# VILL (HP domain-containing protein) in Gallus gallus

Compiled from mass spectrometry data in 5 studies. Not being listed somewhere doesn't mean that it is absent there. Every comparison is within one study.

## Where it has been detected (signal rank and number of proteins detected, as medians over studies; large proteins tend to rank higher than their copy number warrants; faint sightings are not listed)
• bursa of Fabricius (Gallus gallus with Reticuloendotheliosis virus) | rank 280 of 5600 (1 study)
• skeletal muscle | rank 650 of 1000 (1 study)
• chondrogenic micromass culture | rank 2100 of 5900 (1 study)
• brain | rank 3300 of 6300 (1 study)

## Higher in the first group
• day 6 vs day 1 of chondrogenic culture [chondrogenic micromass cultures from chicken embryonic limb bud chondroprogenitor cells]: 2-fold (n=3)

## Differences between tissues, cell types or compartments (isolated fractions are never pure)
• migrasomes (collagen) vs cell body [Gallus gallus embryo cells]: 3.1-fold lower (n=3)
• migrasomes (trypsin) vs cell body [Gallus gallus embryo cells]: 2.6-fold lower (n=2)